# Ribosome hibernation promoting factor (hpf) in Escherichia coli

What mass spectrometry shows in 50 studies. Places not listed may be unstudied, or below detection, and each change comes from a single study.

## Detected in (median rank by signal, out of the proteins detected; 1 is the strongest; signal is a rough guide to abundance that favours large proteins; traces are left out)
• cultured cells (Escherichia coli with Escherichia phage hildybeyeler); #510 of 2400 (1 study)
• cultured cells (Escherichia coli with Piromyces finnis); #460 of 1600 (1 study)
• cultured cells; #540 of 1700 (41 studies, middle half 350 to 960)
• biofilm; #660 of 2400 (1 study)
• adhered cells; #700 of 1000 (1 study)
• cultured cells (Escherichia coli with Escherichia virus T7); #1300 of 2700 (1 study)

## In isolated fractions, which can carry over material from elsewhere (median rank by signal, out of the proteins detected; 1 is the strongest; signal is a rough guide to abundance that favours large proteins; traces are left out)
• cultured cells, 40S particles; #160 of 1000 (1 study)

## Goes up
• L31 deletion vs wild type — Escherichia coli K-12 MG1655 cells — 1.6× (n=3)
• ssrA deletion vs wild type, both with pMW118 vector — Escherichia coli BW25113 cultures carrying the pMW118 vector — 2× (n=3)
• exponential phase vs lag phase — Escherichia coli K-12 DH5α cells grown in M9LB medium — 1.4× (n=3)
• early stationary phase vs exponential phase — OOPS interphase (protein-RNA adducts) from UV-cross-linked Escherichia coli K-12 DH5α cells grown in M9LB medium — 3.6× (n=3)
• sdsR deletion vs wild type — Escherichia coli K-12 MG1655 cells grown in Gutnick minimal medium and nitrogen-starved for 24 h — 1.5× (n=3)
• 2,2'-dipyridyl (iron chelation) vs no chelator, in tusA deletion — Escherichia coli BW25113 cells grown anaerobically in LB with nitrate — 1.5× (n=3)
• Resc4 expression vs natural metC expression — soluble fraction of E. coli delta metC cells grown in minimal medium to stationary phase — 1.6× (n=3)

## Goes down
• 90 min outgrowth vs stationary phase (0 min) — Escherichia coli K-12 cells growing in LB — 12× (n=2)
• 20S particles vs 30S particles, both in rneΔMTS strain — 20S particles from sucrose gradients of Escherichia coli K-12 cells vs 30S ribosomal particles from sucrose gradients of Escherichia coli K-12 cells — 1.9× (n=3)
• hfq deletion vs wild type — Escherichia coli K-12 MG1655 cells grown in Gutnick minimal medium and nitrogen-starved for 24 h — 1.3× (n=3)
• reduced CM-AMP1 (sub-lethal) vs untreated — Escherichia coli K-12 cultures — 2.8× (n=5)
• tusA deletion vs wild type — Escherichia coli BW25113 cells grown anaerobically in LB with nitrate — 1.6× (n=3)
• mnmA deletion vs wild type — Escherichia coli BW25113 cells grown anaerobically in LB with nitrate — 1.8× (n=3)
• corramycin (0.125x MIC) vs DMSO — Escherichia coli ATCC 25922 cells grown in LB to early stationary phase — 7.7× (n=4)
• K4M* strain vs K4e parental strain, during mevalonate production — engineered formatotrophic Escherichia coli K4 strains carrying the mevalonate pathway plasmid — 2.2× (n=4)
• evolved K4Me1 vs K4e parental strain, during mevalonate production — engineered formatotrophic Escherichia coli K4 strains carrying the mevalonate pathway plasmid — 2.8× (n=4)
• evolved K4Me2 vs K4e parental strain, during mevalonate production — engineered formatotrophic Escherichia coli K4 strains carrying the mevalonate pathway plasmid — 6.4× (n=4)
• glucose plus casamino acids vs glucose only, wild type — Escherichia coli BW25113 cells grown in M9 minimal medium — 1.5× (n=3)
• glucose plus casamino acids vs glucose only, argR deletion — Escherichia coli BW25113 cells grown in M9 minimal medium — 2× (n=3)